== Metabolite levels in 4-month-old human brain organoids with PTEN, TP53, CDKN2A and CDKN2B knockout versus wild type ==

These brain organoids were grown for four months from human iPSCs in which CRISPR/Cas9 had removed PTEN, TP53 and the CDKN2A/CDKN2B locus, a combination of losses common in glioblastoma, and they were compared with organoids from unedited cells. CDKN2A encodes the p16INK4a and p14ARF tumour suppressors, and CDKN2B encodes p15INK4b; all of these restrain cell-cycle entry. Polar metabolites from whole organoids were measured by HILIC LC-MS in negative ion mode.

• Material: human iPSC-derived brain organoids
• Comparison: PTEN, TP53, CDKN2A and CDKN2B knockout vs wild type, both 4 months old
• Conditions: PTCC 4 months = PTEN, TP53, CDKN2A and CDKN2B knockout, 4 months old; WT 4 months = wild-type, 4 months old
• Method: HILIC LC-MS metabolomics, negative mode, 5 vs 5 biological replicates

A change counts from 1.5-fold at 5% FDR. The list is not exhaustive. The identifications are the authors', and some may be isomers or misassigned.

Of 48 compounds compared, 7 were higher and 12 lower in “PTCC 4 months” than in “WT 4 months”.

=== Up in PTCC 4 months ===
• Sedoheptulose 7-phosphate; 5.1-fold, 5/5 agree
• Lactic acid; 3.3-fold, 5/5 agree
• Xanthine; 2.6-fold, 5/5 agree
• Glycerol 3-phosphate; 2.1-fold, 5/5 agree
• IMP; 2-fold, 5/5 agree
• Glucose 6-phosphate; 1.9-fold, 5/5 agree
• Gluconic acid; 1.6-fold, 5/5 agree

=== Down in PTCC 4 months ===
• 2-Oxoglutaric acid; 5.1-fold, 5/5 agree
• Phosphoenolpyruvic acid; 3.2-fold, 5/5 agree
• myo-Inositol; 2.6-fold, 5/5 agree
• UDP-glucose; 2.4-fold, 3/3 agree
• 3-Phosphoglyceric acid; 2.3-fold, 5/5 agree
• Glutathione disulfide; 2-fold, 5/5 agree
• Glutathione; 1.9-fold, 5/5 agree
• Glutamic acid; 1.7-fold, 5/5 agree
• UMP; 1.7-fold, 4/5 agree
• Citric acid; 1.7-fold, 5/5 agree
• Malic acid; 1.6-fold, 5/5 agree
• cis-Aconitic acid; 1.5-fold, 5/5 agree

Sedoheptulose 7-phosphate, lactic acid and glucose 6-phosphate rise in the quadruple knockout. Several TCA-cycle intermediates fall, including 2-oxoglutaric, citric, malic and cis-aconitic acid, and so do reduced and oxidized glutathione. The edited cells come from selected clones and organoids are cellularly heterogeneous, so clone and composition effects cannot be fully separated from the genotype.